== Rattus norvegicus Masp1 (Mannan-binding lectin serine protease 1) [Q8CHN8] ==

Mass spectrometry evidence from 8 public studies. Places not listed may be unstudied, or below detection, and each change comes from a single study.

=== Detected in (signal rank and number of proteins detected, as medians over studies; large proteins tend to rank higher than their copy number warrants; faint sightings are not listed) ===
* cerebrospinal fluid [#280 of 730 (2 studies, 210 to 350)]
* glomerulus [#2900 of 6200 (1 study)]
* right atrium [#3200 of 5700 (1 study)]
* left atrium [#3400 of 5600 (1 study)]
* kidney tubules [#4100 of 5900 (1 study)]

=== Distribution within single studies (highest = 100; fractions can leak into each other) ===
* tumor cell spheroids 100, angiotumoroids 36, microvascular fragment spheroids 28

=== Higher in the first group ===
* hippocampus of 8.5-month-old male rats; NHE6 knockout vs wild type: 1.4× (n=7)
* lung tissue of rats; 3 h after oleic acid vs before treatment: 3.7× (n=3)
* lung tissue of rats; 6 h after oleic acid vs before treatment: 3.2× (n=3)
* spinal cord of adult Sprague-Dawley rats; cryoapplication spinal cord injury site vs intact (15 h): 3.2× (n=2)

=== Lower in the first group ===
* angiotumoroids of primary rat breast tumor cells co-cultured with adipose-derived microvascular fragments in low-attachment culture vs spheroids of primary rat breast tumor cells grown in low-attachment culture; angiotumoroid (tumor cells plus microvascular fragments) vs tumor cell spheroid: 2.7× (n=4)

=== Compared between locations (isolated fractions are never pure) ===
* Rattus norvegicus; tubules vs glomeruli, after ex vivo perifusion: 3.3× lower (n=3)
* heart tissue of rats; right atrium vs right ventricle: 2× higher (n=3)